itchb (E3 ubiquitin-protein ligase) in Danio rerio

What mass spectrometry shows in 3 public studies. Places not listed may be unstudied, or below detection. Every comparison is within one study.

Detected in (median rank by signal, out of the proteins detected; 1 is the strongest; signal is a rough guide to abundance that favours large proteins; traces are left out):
- liver | rank 2800 of 5200 (1 study)
- PAC2 cells | rank 3500 of 6400 (1 study)
- larval trunk | rank 3700 of 6800 (1 study)

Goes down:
- day 14 (stationary phase) vs day 8 (exponential phase) [zebrafish PAC2 embryonic cell line cultured cells]: 1.7-fold (n=4)
- day 28 (late stationary phase) vs day 4 (early exponential phase) [zebrafish PAC2 embryonic cell line cultured cells]: 1.5-fold (n=3)
- day 18 (early stationary phase) vs day 7 (mid-exponential phase) [zebrafish PAC2 embryonic cell line cultured cells]: 1.7-fold (n=3)